**At5g23535 50S ribosomal protein L24 in Arabidopsis thaliana**

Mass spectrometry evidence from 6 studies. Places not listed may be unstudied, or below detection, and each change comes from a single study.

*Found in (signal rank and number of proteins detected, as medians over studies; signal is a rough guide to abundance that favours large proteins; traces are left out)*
mature pollen	no. 2300 of 3700 (1 study)
whole plant	no. 3800 of 8500 (2 studies, 3600 to 4100)
seedling	no. 4100 of 6100 (1 study)

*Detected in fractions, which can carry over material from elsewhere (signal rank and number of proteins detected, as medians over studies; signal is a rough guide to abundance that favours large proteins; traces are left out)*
seed, monosomes	no. 1600 of 6300 (1 study)

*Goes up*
imbibed (48 h) vs after-ripened seeds, monosomal fraction — seeds of Arabidopsis thaliana accession Col-0 — 4.8× (n=3)
imbibed (48 h) vs after-ripened seeds, monosomal fraction — seeds of Arabidopsis thaliana accession Cvi-0 — 3.5× (n=3)

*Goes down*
Cvi-0 vs Col-0, imbibed seeds, monosomal fraction — seeds of Arabidopsis thaliana accession Cvi-0 vs seeds of Arabidopsis thaliana accession Col-0 — 5.9× (n=3)
Cvi-0 vs Col-0, imbibed seeds, polysomal fraction — seeds of Arabidopsis thaliana accession Cvi-0 vs seeds of Arabidopsis thaliana accession Col-0 — 3.2× (n=3)

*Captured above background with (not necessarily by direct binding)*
mtIF3-HA pull-down vs wild-type control pull-down — anti-HA pull-downs from mitochondria purified from Arabidopsis thaliana — 9.3× (n=2)